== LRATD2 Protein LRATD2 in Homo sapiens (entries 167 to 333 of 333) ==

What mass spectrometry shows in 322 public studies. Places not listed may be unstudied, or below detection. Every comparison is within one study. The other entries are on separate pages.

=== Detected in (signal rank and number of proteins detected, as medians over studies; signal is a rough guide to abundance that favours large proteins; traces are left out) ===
- breast — #4200 of 6600 (2 studies, 3400 to 5000)
- MDA-MB-231 cells — #4600 of 8200 (6 studies, 3300 to 6100)
- placenta barrier model — #4400 of 7200 (1 study)
- BLM cells — #4500 of 7700 (1 study)
- SW1990 cells — #4300 of 7000 (1 study)
- JJN-3 cells — #4800 of 8400 (1 study)
- endothelial colony forming cells — #4800 of 8300 (1 study)
- embryoid bodies — #4500 of 7200 (1 study)
- foreskin fibroblasts — #5000 of 9000 (1 study)
- D283 Med cells — #5200 of 9600 (1 study)
- SW620 cells — #4600 of 7300 (2 studies, 4000 to 5200)
- telencephalic organoids — #4100 of 5900 (1 study)
- melanoma cells — #4700 of 7400 (1 study)
- HPAC cells — #4200 of 6100 (1 study)
- HUVEC — #5100 of 8900 (2 studies, 4900 to 5300)
- colorectal tumor — #5400 of 10000 (1 study)
- BT-549 cells — #4700 of 7200 (2 studies, 4300 to 5000)
- OECM-1 cells — #4500 of 6700 (1 study)
- 1321N1 cells — #5800 of 11000 (1 study)
- pancreatic neuroendocrine neoplasm — #4700 of 7000 (1 study)
- HMC3 cells — #5000 of 8100 (2 studies, 4700 to 5400)
- MEG-01 cells — #4900 of 7400 (1 study)
- liver endothelial cells — #5400 of 8400 (1 study)
- NCI-H1975 cells — #5200 of 7900 (1 study)
- 293T cells (Homo sapiens with Severe acute respiratory syndrome coronavirus 2) — #5100 of 7600 (1 study)
- glioblastoma cells — #5500 of 8700 (2 studies, 4000 to 7000)
- 293T cells — #5200 of 7600 (1 study)
- cardiac endothelial cells — #5500 of 8400 (1 study)
- DLD-1 cells — #5800 of 9300 (2 studies, 5000 to 6600)
- SH-SY5Y cells — #5600 of 8400 (1 study)
- A549 cells (Homo sapiens with Influenza A virus) — #5700 of 8600 (1 study)
- SK-MEL-28 cells — #6900 of 11000 (1 study)
- Huh7 cells — #7400 of 11000 (1 study)

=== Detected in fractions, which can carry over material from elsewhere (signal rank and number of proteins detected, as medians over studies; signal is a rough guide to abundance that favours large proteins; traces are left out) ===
- COLO 205 cells, extracellular vesicles — #380 of 2100 (1 study)
- HEK293T cells, extracellular vesicles — #920 of 4200 (1 study)
- iPSC-derived astrocytes, extracellular vesicles — #860 of 3600 (1 study)
- HEK293 cells, nucleoplasm — #940 of 3400 (1 study)
- iPSC-derived astrocytes, extracellular vesicles (Homo sapiens with JC polyomavirus) — #1100 of 3600 (1 study)

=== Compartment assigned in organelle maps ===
- cytosol — HEK293 cells

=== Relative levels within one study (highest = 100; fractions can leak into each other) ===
- bone cancer cell lines 100, prostate cancer cell lines 46, breast cancer cell lines 45, esophagus cancer cell lines 45, down to soft tissue cancer cell lines 8
- LCC2 cells 100, HCC1954 cells 72, MCF7 cells 63, HCC1937 cells 60, down to BT-549 cells 34
- HCC1419 cells 100, CAL-51 cells 65, T47D cells 57, HCC1143 cells 55, down to MDA-MB-157 cells 28
- HT-29 cells 100, induced pluripotent stem cells 23, RKO cells 16
- embryoid bodies 100, foreskin fibroblasts 53, embryonic stem cells 51
- embryoid bodies 100, foreskin fibroblasts 41, embryonic stem cells 36
- A375 cells 100, SK-MEL-1 cells 96, SH-4 cells 47, SK-MEL-3 cells 37, down to RPMI-7951 cells 4
- RPMI-8402 cells 100, MOLT-4 cells 84, CCRF-HSB-2 cells 78, KARPAS-45 cells 70, down to 697 cells 17
- TT cells 100, SU.86.86 cells 36, COR-L24 cells 21, KYSE-270 cells 8
- HEK293T cells 100, CAL-33 cells 44, Jurkat cells 36, SK-N-AS cells 27
- SNU-182 cells 100, PH5CH hepatocytes 20, HuH-6 cells 8, HLF cells 1
- MCF7 cells 100, NCI-H2030 cells 64, A431 cells 51, SK-MEL-2 cells 22, down to LPS141 cells 6
- Panc 10.05 cells 100, AsPC-1 cells 28, SW1990 cells 18, HPAC cells 18
- MCF7 cells 100, LNCaP cells 48, HEK293 cells 20, GAMG cells 10, down to A549 cells 2
- SNU-182 cells 100, PH5CH cells 20, Huh-6 cells 8, HLF cells 1
- NCI-H1437 cells culture medium 100, NCI-H1975 cells culture medium 50, NCI-H23 cells culture medium 17

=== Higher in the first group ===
- influenza A virus infection (18 h) vs mock — human A549 cells — 1.8-fold (n=3)
- triple-negative breast tumor vs matched adjacent non-tumor tissue — surgically resected breast tissue from patients with triple-negative breast cancer — 2.3-fold (n=9)
- SARS-CoV infection vs mock, both vehicle-treated — primary normal human bronchial epithelial cells (NHBE) grown in culture — 2-fold (n=6)
- SARS-CoV-2 infection vs mock, both vehicle-treated — primary normal human bronchial epithelial cells (NHBE) grown in culture — 2.4-fold (n=6)
- STBD1 siRNA knockdown vs control siRNA — human clear cell renal cell carcinoma (ccRCC) cell line cells — 1.8-fold (n=3)
- Torin plus CK2 inhibitor vs Torin alone — cultured human cells (FamC set) — 1.3-fold (n=4)
- Torin vs DMSO — cultured human cells (FamB set) — 1.8-fold (n=4)
- FBL knockdown vs scrambled control, 96 h — cultured human cells — 1.3-fold (n=3)
- embryoid body differentiation vs undifferentiated stem cells — embryoid bodies differentiated from human H9 embryonic stem cells vs human H9 embryonic stem cells — 2-fold (n=3)
- embryoid body differentiation vs undifferentiated stem cells — embryoid bodies differentiated from human HS980 embryonic stem cells vs human HS980 embryonic stem cells — 2.7-fold (n=3)
- invasive carcinoma vs FOXJ1-negative epithelium — laser-microdissected epithelial cells from human fallopian tube lesions and high-grade serous carcinoma — 1.8-fold (n=6)
- auxin-induced UPF1 depletion (24 h) vs DMSO — human HCT116 cells with auxin-inducible degron-tagged UPF1 — 1.7-fold (n=4)
- TSPAN2 overexpression vs CD63 overexpression — extracellular vesicles from human HEK-293T cells — 1.7-fold (n=3)
- PHD2 and GSTP1 double knockout vs control — human HT29 colorectal cancer cells — 2.5-fold (n=3)
- 50 µM mitragynine (24 h) vs DMSO vehicle — human HT-29 colorectal adenocarcinoma cells — 1.7-fold (n=5)
- Ngn2-induced neurons (18 days) vs hiPSCs — human hiPSC-derived Ngn2-induced neurons vs human hiPSCs — 2.6-fold (n=2)
- iPSC 201B7 vs parental dermal fibroblasts — human induced pluripotent stem cells 201B7 vs human dermal fibroblasts HDF1388 in culture — quantified only in iPSC (n=3)
- day 10 of neuronal differentiation vs undifferentiated iPSCs — human KOLF2.1J iPSCs differentiated into neurons in culture — 1.7-fold (n=5)
- day 14 of neuronal differentiation vs undifferentiated iPSCs — human KOLF2.1J iPSCs differentiated into neurons in culture — 1.7-fold (n=5)
- day 21 of neuronal differentiation vs undifferentiated iPSCs — human KOLF2.1J iPSCs differentiated into neurons in culture — 1.7-fold (n=5)
- day 4 of differentiation vs day 0 iPSCs — human Ff-I01 iPSCs differentiated into hepatocyte-like cells in 2D culture — 6.5-fold (n=2)
- day 7 of differentiation vs day 0 iPSCs — human Ff-I01 iPSCs differentiated into hepatocyte-like cells in 2D culture — 3.2-fold (n=3)
- day 9 of differentiation vs day 0 iPSCs — human Ff-I01 iPSCs differentiated into hepatocyte-like cells in 2D culture — 1.9-fold (n=3)
- day 11 of differentiation vs day 0 iPSCs — human Ff-I01 iPSCs differentiated into hepatocyte-like cells in 2D culture — 1.7-fold (n=3); this study has 3 more such comparisons
- chronic BRAF-inhibitor resistant vs parental, both DMSO-treated — human K029A melanoma cells — 4.4-fold (n=3)
- FGF2 (24 h) vs control — human MCF-7 breast cancer cells — 1.8-fold (n=3)
- FGF4 (24 h) vs control — human MCF-7 breast cancer cells — 1.7-fold (n=3)
- long-term estrogen-deprived (LTED) vs parental, both serum-starved and unstimulated — human MCF7 breast cancer cells — 1.6-fold (n=3)
- tamoxifen-resistant (TAMR) vs parental, both serum-starved and unstimulated — human MCF7 breast cancer cells — 1.9-fold (n=3)
- tamoxifen-resistant (TAMR) cells with 4-hydroxytamoxifen vs parental cells in normal medium — human MCF7 breast cancer cells — 2.1-fold (n=3)
- long-term estrogen deprivation vs parental regular medium — human MCF7 breast cancer cells — 1.6-fold (n=3)
- WEHI-092 (10 µM, 24 h) vs DMSO — human MiaPaCa-2 pancreatic cancer cells — 1.8-fold (n=5)
- ATG9A knockout vs sgGAL4 control — human OVCAR-8 ovarian cancer cells — 1.5-fold (n=3)
- 5 uM brequinar (7 days) vs DMSO — human PaTu-8902 pancreatic cancer cells — 1.4-fold (n=3)
- PC3 prostate cancer cells vs benign RWPE-1 cells, both in MEM — human PC3 prostate cancer cells vs human RWPE-1 benign prostate epithelial cells — 4-fold (n=3)
- day 18 vs day 0 of neuronal induction, 2D culture — human ReNcell neural stem cells differentiated into neurons — 2.1-fold (n=2)
- formic acid vs water resuspension of the pellet — proteinase K-resistant amyloid-enriched pellet from human RT4 bladder cancer cells — 11-fold (n=3)
- CTCF degradation by IAA (24 h) vs untreated — human SEM B-cell acute lymphoblastic leukemia cells carrying an auxin-inducible degron on CTCF — 1.3-fold (n=3)
- differentiation for 10 days vs undifferentiated, wild type — human SH-SY5Y neuroblastoma cells — 1.6-fold (n=3)
- 3D culture vs 2D culture — human SK-HEP-1 hepatocellular carcinoma cells — 1.8-fold (n=4)
- 8 days vs 0 min of differentiation — human pluripotent stem cells differentiating into cerebral organoids — 1.4-fold (n=4)
- BAP1 overexpression vs control — trophoblast organoids derived from human trophoblast stem cells — 2.4-fold (n=3)
- 10 µM ALGERNON (72 h) vs untreated — human U251 glioblastoma cells — 2.3-fold (n=3)
- temozolomide for 6 days vs untreated — human U251 glioblastoma cells under continuous temozolomide treatment — 2.3-fold (n=5)
- temozolomide for 10 days vs untreated — human U251 glioblastoma cells under continuous temozolomide treatment — 2-fold (n=5)
- Nutlin-3a (24 h) vs DMSO, in parental cells — human U2OS osteosarcoma cells — 1.7-fold (n=10)
- Nutlin-3a (24 h) vs DMSO, in RFX7 knock-out cells — human U2OS osteosarcoma cells — 1.8-fold (n=10)

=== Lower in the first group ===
- vemurafenib (24 h) vs untreated — human A375 melanoma cells — 2.1-fold (n=3)
- CR-1-31-B (10 nM, 36 h) vs DMSO — human A375 melanoma cells — 1.8-fold (n=4)
- CR-1-31-B (10 nM, 36 h) vs DMSO — BRAF-inhibitor-resistant human A375R melanoma cells selected with PLX4032 — 1.8-fold (n=4)
- 3D culture vs 2D adherent culture, control shGFP cells — human A673 Ewing sarcoma cells — 1.4-fold (n=3)
- doxycycline-induced EWSR1-FLI1 knockdown vs untreated — human A673 Ewing sarcoma cells with doxycycline-inducible EWSR1-FLI1 shRNA — 2.8-fold (n=3)
- SARS-CoV-2 infection vs mock — primary human brain astrocytes cultured from healthy cortical tissue — 1.4-fold (n=3)
- HIV-1 and SARS-CoV-2 co-infection vs mock — primary human brain astrocytes cultured from healthy cortical tissue — 1.5-fold (n=3)
- prototypic OROV BeAn infection vs mock — brain organoids derived from human induced pluripotent stem cells — 2.5-fold (n=3)
- doxycycline-induced EWSR1-FLI1 knockdown vs untreated — human CHLA-10 Ewing sarcoma cells with doxycycline-inducible EWSR1-FLI1 shRNA — 3-fold (n=3)
- doxycycline-induced EWSR1-ERG knockdown vs untreated — human CHLA-25 Ewing sarcoma cells with doxycycline-inducible EWSR1-ERG shRNA — 1.8-fold (n=3)
- cortical organoids (BrainPhys medium) vs undifferentiated iPSCs — 10-week cortical organoids differentiated from human induced pluripotent stem cells vs human induced pluripotent stem cells (UCLiOO017-A-1 line) — 1.7-fold (n=3)
- 14 days of differentiation (PBS) vs undifferentiated — human neural stem cells differentiated in culture for 14 days vs human neural stem cells in culture — 2-fold (n=3)
- 60 days of differentiation vs undifferentiated stem cells — human neocortex-derived neuroepithelial stem cell cultures — 1.7-fold (n=3)
- doxycycline-induced EWSR1-FLI1 knockdown vs untreated — human EW-22 Ewing sarcoma cells with doxycycline-inducible EWSR1-FLI1 shRNA — 2.1-fold (n=3)
- doxycycline-induced EWSR1-FLI1 knockdown vs untreated — human EW-24 Ewing sarcoma cells with doxycycline-inducible EWSR1-FLI1 shRNA — 1.5-fold (n=3)
- doxycycline-induced EWSR1-ERG knockdown vs untreated — human EW-3 Ewing sarcoma cells with doxycycline-inducible EWSR1-ERG shRNA — 1.9-fold (n=3)
- doxycycline-induced EWSR1-FLI1 knockdown vs untreated — human EW-7 Ewing sarcoma cells with doxycycline-inducible EWSR1-FLI1 shRNA — 3-fold (n=3)
- gefitinib-resistant HCC827/GR vs parental HCC827 — human HCC827 lung adenocarcinoma cells — 19-fold (n=3)
- BRG1 knockout after 8 months vs early time point — human HCT116 colorectal cancer cells — 1.5-fold (n=2)
- AAV5 triple transfection (72 h) vs mock transfection — human FreeStyle 293-F (HEK293) suspension cells — 1.8-fold (n=3)
- chronic heat stress 39 °C for 1 day vs 37 °C, Hsp90α knockout — human HEK293T cells — 1.8-fold (n=3)
- chronic heat stress 39 °C for 4 days vs 37 °C, Hsp90α knockout — human HEK293T cells — 2.1-fold (n=3)
- chronic heat stress 39 °C for 1 day vs 37 °C, Hsp90β knockout — human HEK293T cells — 1.8-fold (n=3)
- chronic heat stress 39 °C for 4 days vs 37 °C, Hsp90β knockout — human HEK293T cells — 1.6-fold (n=3)
- AIFM1 knockout vs wild type — AIFM1 complex size-exclusion fractions (100-200 kDa) of lysates from human HEK293T cells — quantified only in Wild type (n=4)
- day 1 vs day 0 of neuronal differentiation — H9 human embryonic stem cells differentiating into induced neurons by NGN2 induction — 1.6-fold (n=2)
- day 2 vs day 0 of neuronal differentiation — H9 human embryonic stem cells differentiating into induced neurons by NGN2 induction — 3.7-fold (n=2)
- day 4 vs day 0 of neuronal differentiation — H9 human embryonic stem cells differentiating into induced neurons by NGN2 induction — 6.2-fold (n=2)
- day 6 vs day 0 of neuronal differentiation — H9 human embryonic stem cells differentiating into induced neurons by NGN2 induction — 10-fold (n=2); this study has 3 more such comparisons
- day 7 of neuronal induction vs undifferentiated iPSCs — human iPSC-derived cells carrying doxycycline-inducible NGN2, cultured feeder-free — quantified only in iPSC (n=3)
- day 14 of neuronal induction vs undifferentiated iPSCs — human iPSC-derived cells carrying doxycycline-inducible NGN2, cultured feeder-free — 2.5-fold (n=3)
- JC polyomavirus infection (day 14) vs mock infection — small extracellular vesicles from the supernatant of human iPSC-derived astrocytes — 1.7-fold (n=4)
- JC polyomavirus infection (day 21) vs mock infection — small extracellular vesicles from the supernatant of human iPSC-derived astrocytes — 1.7-fold (n=4)
- JC polyomavirus infection (day 28) vs mock infection — small extracellular vesicles from the supernatant of human iPSC-derived astrocytes — 2-fold (n=4)
- TNFα and IL-1β stimulation (14 days) vs unstimulated — small extracellular vesicles from the supernatant of human iPSC-derived astrocytes — 3.7-fold (n=5)
- day 60 vs day 5 of maturation, cTnC D65A mutant — human iPSC-derived cardiomyocytes — 2.8-fold (n=3)
- passage 0 vs day 17 of differentiation — human induced pluripotent stem cells differentiated into keratinocytes in culture — 2.4-fold (n=5)
- day 3 of neuronal differentiation vs undifferentiated iPSCs — human KOLF2.1J iPSCs differentiated into neurons in culture — 2.6-fold (n=5)
- lymphocyte-rich hepatocellular carcinoma vs adjacent normal tissue — formalin-fixed paraffin-embedded liver tissue from patients with hepatocellular carcinoma — 2.2-fold (n=13)
- squamous cell carcinoma vs adenocarcinoma — early-stage non-small cell lung cancer tumours — 1.4-fold (n=32)
- TGF-β1 (10 days) vs untreated — human MCF10A cells — 1.7-fold (n=2)
- doxycycline-induced EWSR1-FLI1 knockdown vs untreated — human RD-ES Ewing sarcoma cells with doxycycline-inducible EWSR1-FLI1 shRNA — 2.5-fold (n=3)
- doxycycline-induced EWSR1-FLI1 knockdown vs untreated — human SK-ES-1 Ewing sarcoma cells with doxycycline-inducible EWSR1-FLI1 shRNA — 2-fold (n=3)
- SW620 vs SW480 cells — human SW620 colorectal adenocarcinoma cells vs human SW480 colorectal adenocarcinoma cells — 1.7-fold (n=3)
- doxycycline-induced EWSR1-FLI1 knockdown vs untreated — human TC-32 Ewing sarcoma cells with doxycycline-inducible EWSR1-FLI1 shRNA — 1.6-fold (n=3)
- laminar vs oscillatory shear stress — human umbilical vein endothelial cells (HUVEC) cultured under flow or static conditions — 2.1-fold (n=4)
- TBXT-inhibiting DARPin D4 vs control DARPin E3_5, both with non-targeting sgRNA — human UM-Chor1 chordoma cells expressing Cas9 — 2.1-fold (n=3)
- TBXT-inhibiting DARPin D4 vs control DARPin E3_5, both with IGFBP3 knockout — human UM-Chor1 chordoma cells expressing Cas9 — 3.4-fold (n=3)

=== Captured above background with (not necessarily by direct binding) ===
- CLN3-HA pull-down under starvation vs control pull-down — anti-HA immunoprecipitates from human ARPE19 cells with doxycycline-inducible CLN3-HA — 2.4-fold (n=3)
- late endosome/lysosome APEX2 (LAMTOR1) vs cytosolic APEX2 (NES) — streptavidin pull-downs of APEX2-biotinylated proteins from human HEK293T cells — 2.2-fold (n=3)

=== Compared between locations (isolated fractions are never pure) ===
- nuclear fraction vs cytoplasmic fraction — Homo sapiens HEK293F cells — 2.8-fold lower (n=4)
- HT-29 cells vs iPSCs — Homo sapiens — 4.3-fold higher (n=3)
- HUVECs vs iPSCs — Homo sapiens — quantified only in iPSC (n=3)
- hiPS cells vs HEK293 cells, both carrying inducible KRAB-dCas9 — Homo sapiens — 2-fold lower (n=3)
- nucleus vs cytosol — human neural stem cells — 3-fold lower (n=4)

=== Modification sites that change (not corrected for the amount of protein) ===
- S12 phosphorylation (Q96KN1): cisplatin for 24 h vs untreated, V5 control cells — human OVCAR5 ovarian cancer cells — 3.5-fold lower (n=4)
- S12 phosphorylation (Q96KN1): cisplatin for 24 h vs untreated, V5-CT45 cells — human OVCAR5 ovarian cancer cells — 4.3-fold lower (n=4)
- S283 phosphorylation (Q96KN1): cisplatin for 24 h vs untreated, V5 control cells — human OVCAR5 ovarian cancer cells — 2.5-fold lower (n=4)
- S283 phosphorylation (Q96KN1): cisplatin for 24 h vs untreated, V5-CT45 cells — human OVCAR5 ovarian cancer cells — quantified only in CT45 untreated (n=4)
- T288 phosphorylation (Q96KN1): 4 days vs 0 min of differentiation — human pluripotent stem cells differentiating into cerebral organoids — 1.4-fold higher (n=4)
- T288 phosphorylation (Q96KN1): 8 days vs 0 min of differentiation — human pluripotent stem cells differentiating into cerebral organoids — 2.2-fold higher (n=4)
- T289 phosphorylation (Q96KN1): 10% serum (10 min) vs untreated — human HaCaT cells — 70-fold higher (n=4)
- T289 phosphorylation (Q96KN1): cisplatin for 24 h vs untreated, V5 control cells — human OVCAR5 ovarian cancer cells — 2.1-fold higher (n=4)
- T289 phosphorylation (Q96KN1): DYRK1A(WT)-SFB overexpression vs parental — human RPE-1 retinal pigment epithelial cells — 1.9-fold higher (n=4)
- T289 phosphorylation (Q96KN1): kinase-dead DYRK1A(K188R)-SFB vs wild-type DYRK1A-SFB overexpression — human RPE-1 retinal pigment epithelial cells — 2.8-fold lower (n=4)